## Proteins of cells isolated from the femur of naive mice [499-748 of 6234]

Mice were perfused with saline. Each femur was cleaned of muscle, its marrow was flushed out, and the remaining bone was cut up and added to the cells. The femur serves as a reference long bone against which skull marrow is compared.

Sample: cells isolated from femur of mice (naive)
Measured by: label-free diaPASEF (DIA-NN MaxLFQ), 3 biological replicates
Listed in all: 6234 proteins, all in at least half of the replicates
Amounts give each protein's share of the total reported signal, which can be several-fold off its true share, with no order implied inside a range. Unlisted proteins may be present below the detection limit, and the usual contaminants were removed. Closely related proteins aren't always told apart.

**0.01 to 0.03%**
Aars1 – Alanine--tRNA ligase, cytoplasmic
Acadl – Long-chain specific acyl-CoA dehydrogenase, mitochondrial
Acin1 – Apoptotic chromatin condensation inducer in the nucleus
Acta1 – Actin, alpha skeletal muscle
Actr2 – Actin-related protein 2
Adar – Double-stranded RNA-specific adenosine deaminase
Afg3l2 – Mitochondrial inner membrane m-AAA protease component AFG3L2
Afm – Afamin
Ahcy – Adenosylhomocysteinase
Ahsa1 – Activator of 90 kDa heat shock protein ATPase homolog 1
Akr1b1 – Aldo-keto reductase family 1 member B1
Ank1 – Ankyrin-1
Ank3 – Ankyrin-3
Anxa7 – Annexin A7
Aprt – Adenine phosphoribosyltransferase
Arf3/Arf1/Arf2 – ADP-ribosylation factor 3
Arglu1 – Arginine and glutamate-rich protein 1
Arsb – Arylsulfatase B
Asah1 – Acid ceramidase
Atp1a1 – Sodium/potassium-transporting ATPase subunit alpha-1
Atp5f1c – ATP synthase F(1) complex subunit gamma, mitochondrial
Atp5f1d – ATP synthase F(1) complex subunit delta, mitochondrial
Atp5me – ATP synthase F(0) complex subunit e, mitochondrial
Atp6v1a – V-type proton ATPase catalytic subunit A
Capza1 – F-actin-capping protein subunit alpha-1
Capza2 – F-actin-capping protein subunit alpha-2
Capzb – F-actin-capping protein subunit beta
Carhsp1 – Calcium-regulated heat stable protein 1
Cbx3 – Chromobox protein homolog 3
Ccdc152 – Coiled-coil domain-containing 152
Cct5 – T-complex protein 1 subunit epsilon
Cct6a – T-complex protein 1 subunit zeta
Cct7 – T-complex protein 1 subunit eta
Cd9 – CD9 antigen
Cdv3 – Protein CDV3
Celsr2 – Cadherin EGF LAG seven-pass G-type receptor 2
Cep128 – Centrosomal protein of 128 kDa
Cfap36 – Cilia- and flagella-associated protein 36
Cfap410 – Cilia- and flagella-associated protein 410
Cnbp – CCHC-type zinc finger nucleic acid binding protein
Cndp2 – Cytosolic non-specific dipeptidase
Cnksr3 – Connector enhancer of kinase suppressor of ras 3
Coro1b – Coronin-1B
Cpox – Oxygen-dependent coproporphyrinogen-III oxidase, mitochondrial
Cyb5r3 – NADH-cytochrome b5 reductase 3
Cybb – NADPH oxidase 2
Cycs – Cytochrome c, somatic
D1Pas1/Ddx3y/Ddx3x – Putative ATP-dependent RNA helicase Pl10
Dctn2 – Dynactin subunit 2
Dek – Protein DEK
Dlat – Dihydrolipoyllysine-residue acetyltransferase component of pyruvate dehydrogenase complex, mitochondrial
Dnah6 – Dynein, axonemal, heavy chain 6
Dnajc8 – DnaJ homolog subfamily C member 8
Dpp3 – Dipeptidyl peptidase 3
Dut – Deoxyuridine 5'-triphosphate nucleotidohydrolase
Ear1 – Eosinophil cationic protein 1
Ear2 – Eosinophil cationic protein 2
Eef1a2 – Elongation factor 1-alpha 2
Ehd1 – EH domain-containing protein 1
Eif2s1 – Eukaryotic translation initiation factor 2 subunit 1
Eif3d – Eukaryotic translation initiation factor 3 subunit D
Eif3f – Eukaryotic translation initiation factor 3 subunit F
Eif3i – Eukaryotic translation initiation factor 3 subunit I
Eif3l – Eukaryotic translation initiation factor 3 subunit L
Eif4a1 – Eukaryotic initiation factor 4A-I
Eif4e – Eukaryotic translation initiation factor 4E
Eif5 – Eukaryotic translation initiation factor 5
Elavl1 – ELAV-like protein 1
Eno2 – Gamma-enolase
Eny2 – Transcription and mRNA export factor ENY2
Epb41 – Protein 4.1
Erp44 – Endoplasmic reticulum resident protein 44
Etfa – Electron transfer flavoprotein subunit alpha, mitochondrial
Evi2b – Protein EVI2B
Ewsr1 – RNA-binding protein EWS
Fam107b – Protein FAM107B
Fat1 – FAT atypical cadherin 1
Fech – Ferrochelatase, mitochondrial
Fen1 – Flap endonuclease 1
Fermt3 – Fermitin family homolog 3
Fkbp4 – Peptidyl-prolyl cis-trans isomerase FKBP4
Fubp1 – Far upstream element-binding protein 1
G3bp1 – Ras GTPase-activating protein-binding protein 1
Gab3 – GRB2-associated-binding protein 3
Ganab – Neutral alpha-glucosidase AB
Gar1 – H/ACA ribonucleoprotein complex subunit 1
Gart – Trifunctional purine biosynthetic protein adenosine-3
Gatd3 – Glutamine amidotransferase-like class 1 domain-containing protein 3, mitochondrial
Gca – Grancalcin
Glrx – Glutaredoxin-1
Gm2a – Ganglioside GM2 activator
Gmfg – Glia maturation factor gamma
Gnai2 – Guanine nucleotide-binding protein G(i) subunit alpha-2
Hars1 – Histidine--tRNA ligase, cytoplasmic
Helb – DNA helicase B
Hemgn – Hemogen
Hexa – Beta-hexosaminidase subunit alpha
Hnrnpa0 – Heterogeneous nuclear ribonucleoprotein A0
Hnrnpdl – Heterogeneous nuclear ribonucleoprotein D-like
Hnrnph1 – Heterogeneous nuclear ribonucleoprotein H
Hyou1 – Hypoxia up-regulated protein 1
Il16 – Pro-interleukin-16
Immt – MICOS complex subunit Mic60
Impa1 – Inositol monophosphatase 1
Isg15 – Ubiquitin-like protein ISG15
Itgb1 – Integrin beta-1
Itgb2l – Integrin beta-2-like protein
Khdrbs1 – KH domain-containing, RNA-binding, signal transduction-associated protein 1
Kif5a – Kinesin heavy chain isoform 5A
Lamp1 – Lysosome-associated membrane glycoprotein 1
Lman2 – Vesicular integral-membrane protein VIP36
Lrp1b – Low-density lipoprotein receptor-related protein 1B
Luzp1 – Leucine zipper protein 1
M6pr – Cation-dependent mannose-6-phosphate receptor
Macroh2a1 – Core histone macro-H2A.1
Map3k15/Map3k5 – Mitogen-activated protein kinase kinase kinase 15
Mapk1 – Mitogen-activated protein kinase 1
Matr3 – Matrin-3
Mcemp1 – Mast cell-expressed membrane protein 1
Mcm2 – DNA replication licensing factor MCM2
Mcm4 – DNA replication licensing factor MCM4
Mcm6 – DNA replication licensing factor MCM6
Mcm7 – DNA replication licensing factor MCM7
Mthfd1 – C-1-tetrahydrofolate synthase, cytoplasmic
Mtpn – Myotrophin
Myh13 – Myosin, heavy polypeptide 13, skeletal muscle
Myh14 – Myosin-14
Myh4 – Myosin-4
Myh7b/Myh3/Myh8/… – Myosin-7B
Myh8/Myh4/Myh1 – Myosin-8
Myl1 – Myosin light chain 1/3, skeletal muscle isoform
Ncf2 – Neutrophil cytosol factor 2
Ncf4 – Neutrophil cytosol factor 4
Ndufs1 – NADH-ubiquinone oxidoreductase 75 kDa subunit, mitochondrial
Necap2 – Adaptin ear-binding coat-associated protein 2
Nherf1 – Na(+)/H(+) exchange regulatory cofactor NHE-RF1
Nt5c3a – Cytosolic 5'-nucleotidase 3A
Nudc – Nuclear migration protein nudC
Nup98 – Nuclear pore complex protein Nup98-Nup96
Nutf2 – Nuclear transport factor 2
Pafah1b1 – Platelet-activating factor acetylhydrolase IB subunit beta
Pafah1b3 – Platelet-activating factor acetylhydrolase IB subunit alpha1
Pak2 – Serine/threonine-protein kinase PAK 2
Pcbp3/Pcbp1/Pcbp2 – Poly(rC)-binding protein 3
Pcnp – PEST proteolytic signal-containing nuclear protein
Pdap1 – 28 kDa heat- and acid-stable phosphoprotein
Pex1 – Peroxisomal ATPase PEX1
Pfdn6 – Prefoldin subunit 6
Phgdh – D-3-phosphoglycerate dehydrogenase
Pld3 – 5'-3' exonuclease PLD3
Plec – Plectin
Plppr1 – Phospholipid phosphatase-related protein type 1
Pmm2 – Phosphomannomutase 2
Pnkp – Bifunctional polynucleotide phosphatase/kinase
Ppbp – Chemokine subfamily B Cys-X-Cys
Ppid – Peptidyl-prolyl cis-trans isomerase D
Ppp2cb/Ppp2ca – Serine/threonine-protein phosphatase 2A catalytic subunit beta isoform
Prss34 – Mast cell protease-11
Psma4 – Proteasome subunit alpha type-4
Psma8/Psma7 – Proteasome subunit alpha type-8
Psmb1 – Proteasome subunit beta type-1
Psmc1 – 26S proteasome regulatory subunit 4
Psmc2 – 26S proteasome regulatory subunit 7
Psmc4 – 26S proteasome regulatory subunit 6B
Psmc6 – 26S proteasome regulatory subunit 10B
Psmd9 – 26S proteasome non-ATPase regulatory subunit 9
Psme2 – Proteasome activator complex subunit 2
Psme3 – Proteasome activator complex subunit 3
Psmf1 – Proteasome inhibitor PI31 subunit
Ptbp1 – Polypyrimidine tract-binding protein 1
Ptbp2 – Polypyrimidine tract-binding protein 2
Ptpa – Serine/threonine-protein phosphatase 2A activator
Pvalb – Parvalbumin alpha
Pycard – Apoptosis-associated speck-like protein containing a CARD
Pygl – Glycogen phosphorylase, liver form
Rab43 – Ras-related protein Rab-43
Rad23b – UV excision repair protein RAD23 homolog B
Rangap1 – Ran GTPase-activating protein 1
Rbm8a – RNA-binding protein 8A
Rfc4 – Replication factor C subunit 4
Rpia – Ribose-5-phosphate isomerase
Rpl10 – Large ribosomal subunit protein uL16
Rpl27 – Large ribosomal subunit protein eL27
Rpl30 – Large ribosomal subunit protein eL30
Rpl35 – Large ribosomal subunit protein uL29
Rpl35a – Large ribosomal subunit protein eL33
Rpl4 – Large ribosomal subunit protein uL4
Rpl7a – Large ribosomal subunit protein eL8
Rps15a – Small ribosomal subunit protein uS8
Rps26 – Small ribosomal subunit protein eS26
Rps5 – Small ribosomal subunit protein uS7
Rps7 – Small ribosomal subunit protein eS7
Rps9 – Small ribosomal subunit protein uS4
Rtn3 – Reticulon-3
Rusc1 – AP-4 complex accessory subunit RUSC1
Ruvbl1 – RuvB-like 1
S100a13 – Protein S100-A13
Samhd1 – Deoxynucleoside triphosphate triphosphohydrolase SAMHD1
Sap18 – Histone deacetylase complex subunit SAP18
Sdha – Succinate dehydrogenase [ubiquinone] flavoprotein subunit, mitochondrial
Sdhb – Succinate dehydrogenase [ubiquinone] iron-sulfur subunit, mitochondrial
Sec31b – Protein transport protein Sec31B
Sepsecs – O-phosphoseryl-tRNA(Sec) selenium transferase
Septin7 – Septin-7
Sf3a1 – Splicing factor 3A subunit 1
Sf3b1 – Splicing factor 3B subunit 1
Sf3b2 – Splicing factor 3B subunit 2
Sh3bgrl – Adapter Sh3bgrl
Slc25a4 – ADP/ATP translocase 1
Smarca1/Smarca5 – SWI/SNF-related matrix-associated actin-dependent regulator of chromatin subfamily A member 1
Snd1 – Staphylococcal nuclease domain-containing protein 1
Snrnp70 – U1 small nuclear ribonucleoprotein 70 kDa
Snrpa – U1 small nuclear ribonucleoprotein A
Snrpb – Small nuclear ribonucleoprotein-associated protein B
Snrpd3 – Small nuclear ribonucleoprotein Sm D3
Snu13 – NHP2-like protein 1
Sod2 – Superoxide dismutase [Mn], mitochondrial
Sp100 – Nuclear autoantigen Sp-100
Srm – Spermidine synthase
Srsf5 – Serine/arginine-rich splicing factor 5
Ssb – Lupus La protein homolog
Stk33 – Serine/threonine-protein kinase 33
Stmn2 – Stathmin-2
Szt2 – KICSTOR complex protein SZT2
Tcp1 – T-complex protein 1 subunit alpha
Tf – Serotransferrin
Tmod2 – Tropomodulin-2
Tmx3 – Protein disulfide-isomerase TMX3
Tpd52 – Tumor protein D52
Tpd52l2 – Tumor protein D54
Tpm2 – Tropomyosin beta chain
Tpt1 – Translationally-controlled tumor protein
Tra2b – Transformer-2 protein homolog beta
Trip12 – E3 ubiquitin-protein ligase TRIP12
Ttll5 – Tubulin polyglutamylase TTLL5
U2af2 – Splicing factor U2AF 65 kDa subunit
Uba1 – Ubiquitin-like modifier-activating enzyme 1
Ubac2 – Ubiquitin-associated domain-containing protein 2
Ubqln1 – Ubiquilin-1
Ubxn2b – UBX domain-containing protein 2B
Uqcrq – Cytochrome b-c1 complex subunit 8
Usp5 – Ubiquitin carboxyl-terminal hydrolase 5
Vamp5 – Vesicle-associated membrane protein 5
Vapb – Vesicle-associated membrane protein-associated protein B
Vdac3 – Non-selective voltage-gated ion channel VDAC3
Wasf2 – Actin-binding protein WASF2
Ywhag – 14-3-3 protein gamma
Ywhah – 14-3-3 protein eta
Zfand1 – AN1-type zinc finger protein 1
Zyx – Zyxin